**PMDH1 (Malate dehydrogenase 1, peroxisomal) in Arabidopsis thaliana**

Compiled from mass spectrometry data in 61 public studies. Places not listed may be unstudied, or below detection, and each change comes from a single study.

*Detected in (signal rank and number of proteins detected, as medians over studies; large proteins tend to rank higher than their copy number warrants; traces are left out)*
* cell suspension culture [#570 of 4800 (1 study)]
* seedling (Arabidopsis thaliana with Actinacidiphila bryophytorum) [#470 of 2400 (1 study)]
* seedling (Arabidopsis thaliana with Actinacidiphila cocklensis) [#480 of 2400 (1 study)]
* seedling [#710 of 3900 (18 studies, middle half 460 to 1100)]
* root [#800 of 4800 (7 studies, 230 to 910)]
* leaf epidermis (Arabidopsis thaliana with Fusarium graminearum) [#830 of 3600 (1 study)]
* rosette [#860 of 3800 (3 studies, 320 to 970)]
* leaf epidermis [#870 of 3700 (1 study)]
* cultured cells [#900 of 3500 (3 studies, 450 to 2800)]
* seed [#580 of 1400 (3 studies, 260 to 590)]
* embryo [#750 of 1900 (1 study)]
* mature pollen [#1100 of 3700 (1 study)]
* shoot [#1200 of 4100 (6 studies, 98 to 2000)]
* leaf [#1100 of 2700 (12 studies, middle half 840 to 1100)]
* whole plant [#1800 of 4600 (5 studies, 670 to 1900)]

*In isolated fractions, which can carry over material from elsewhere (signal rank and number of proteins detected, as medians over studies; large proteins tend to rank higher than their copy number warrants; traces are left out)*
* cell suspension culture, soluble fraction [#300 of 6000 (1 study)]
* leaf, ammonium sulfate fraction [#250 of 1300 (1 study)]
* seed, monosomes [#590 of 6300 (1 study)]
* cotyledon, soluble fraction [#330 of 1800 (1 study)]
* hypocotyl, cytosol [#770 of 2900 (1 study)]
* seed, polysomes [#1400 of 5300 (1 study)]

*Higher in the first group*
* imbibed (48 h) vs after-ripened seeds, monosomal fraction [seeds of Arabidopsis thaliana accession Col-0]: 3.3x (n=3)
* imbibed (48 h) vs freshly harvested seeds, polysomal fraction [seeds of Arabidopsis thaliana accession Col-0]: 7x (n=3)
* proUBQ10::sfGFP-MfnG (OMY-producing) vs wild type [shoots of 14-day-old Arabidopsis thaliana seedlings grown on MS Gelzan plates]: 1.9x (n=3)

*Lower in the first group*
* Cvi-0 vs Col-0, imbibed seeds, monosomal fraction [seeds of Arabidopsis thaliana accession Cvi-0 vs seeds of Arabidopsis thaliana accession Col-0]: 2.5x (n=3)
* 48 h white light vs 0 h (etiolated) [whole seedlings of Arabidopsis thaliana Col-0 grown 3 days in the dark]: 1.6x (n=3)
* 72 h white light vs 0 h (etiolated) [whole seedlings of Arabidopsis thaliana Col-0 grown 3 days in the dark]: 1.9x (n=3)
* 96 h white light vs 0 h (etiolated) [whole seedlings of Arabidopsis thaliana Col-0 grown 3 days in the dark]: 2.2x (n=3)
* var1-1 mutant vs wild type, under cold stress at 12 °C [whole Arabidopsis thaliana plants]: 3.7x (n=3)

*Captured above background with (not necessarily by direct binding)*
* MTF BirA mitochondrial pull-down vs wild-type control pull-down [streptavidin pull-downs of mitochondria from Arabidopsis thaliana root cell cultures]: 2.4x (n=3)
* mRACE pull-down of MTF-labelled mitochondria vs wild-type negative control, seedlings [mRACE affinity purifications from seedlings of Arabidopsis thaliana]: 2.3x (n=4)
* AtGRP7 RNA bait pull-down vs empty beads [AtGRP7 RNA-bait pull-downs from nuclear protein extract of Arabidopsis thaliana seedlings vs empty-bead pull-downs from nuclear protein extract of Arabidopsis thaliana seedlings]: quantified only in AtGRP7 RNA bait (n=4)